## FAM120C – Family with sequence similarity 120C in Chlorocebus sabaeus [A0A0D9RIY1]

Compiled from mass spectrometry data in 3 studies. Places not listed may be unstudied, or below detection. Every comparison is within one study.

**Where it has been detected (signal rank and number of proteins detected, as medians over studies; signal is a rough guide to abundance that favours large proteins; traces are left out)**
- Vero E6 cells (Chlorocebus sabaeus with Severe acute respiratory syndrome coronavirus 2) | #2000 of 5200 (2 studies, 1700 to 2200)
- Vero E6 cells | #2200 of 5100 (2 studies, 1800 to 2600)
- COS-7 cells | #3300 of 7900 (1 study)